== Targeted negative-mode metabolite panel of tongue from 3-month-old male C57BL/6N mice ==

Whole tongues were collected from young adult male C57BL/6NCrl mice and snap-frozen. Polar metabolites were extracted in cold methanol and measured against a fixed compound library by targeted triple-quadrupole LC-MS/MS in negative ion mode. The tongue is largely skeletal muscle covered by a keratinised epithelium.

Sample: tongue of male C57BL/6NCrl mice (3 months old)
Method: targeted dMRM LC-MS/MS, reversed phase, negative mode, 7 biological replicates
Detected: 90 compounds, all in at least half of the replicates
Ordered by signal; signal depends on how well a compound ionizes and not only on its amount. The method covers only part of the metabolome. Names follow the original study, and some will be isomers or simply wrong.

Malic acid; Glycerol 3-phosphate; Succinic acid; AMP or dGMP; Taurine; Glutathione; IMP; Glutamic acid; Glutathione disulfide; Citric acid or Isocitric acid; UMP; NAD+.
Aspartic acid; Citramalic acid or 2-Hydroxyglutaric acid; Lactic acid; Creatine; Uric acid; UDP-glucose or UDP-galactose; N-Acetylaspartylglutamic acid; UDP-N-acetylglucosamine; Phenylalanine; 2-Phosphoglyceric acid; CMP; 3-Hydroxybutyric acid.
dGDP or ADP; Aconitic acid; Phosphoethanolamine; Pantothenic acid; Tryptophan; Xanthine; Fructose 1,6-bisphosphate; 2-Oxoglutaric acid; Uridine; Hypoxanthine; Tyrosine; Methionine.
Malonic acid; 5'-Methylthioadenosine; Phosphoenolpyruvic acid; dTDP; Adenylosuccinic acid; Carnitine; Glutamine; Adipic acid or Methylglutaric acid or 2,2-Dimethylsuccinic acid; N-Acetylglucosamine 6-phosphate or N-Acetylglucosamine 1-phosphate; cAMP; NADH; IDP.
Salicylic acid; S-Adenosylhomocysteine; Uracil; Sphinganine; Carbamoylaspartic acid; Threonine; FAD; Coenzyme A; UDP; gamma-Glutamylcysteine; Allantoin; Serine.
Histidine; Pyruvic acid; Glyceric acid; Mannose or Sorbose; Maleic acid; Citrulline; Adenine; Shikimic acid; Pyridoxal 5'-phosphate; Creatinine; 4-Hydroxybenzoic acid; NADP+.
Asparagine; Deoxycytidine; Arginine; trans-4-Hydroxyproline; Deoxyuridine; Thiamine; Leucine or Isoleucine; Argininosuccinic acid; dAMP; Vanillic acid; GDP; Kynurenine.
Guanine; Nicotinic acid; Proline; Thymine; Phosphocreatine; NADPH.

The high ranks of glycerol 3-phosphate and IMP resemble skeletal muscle, consistent with the tongue's muscular bulk. Plant-derived compounds such as shikimic and vanillic acid may come from chow residue in the oral cavity.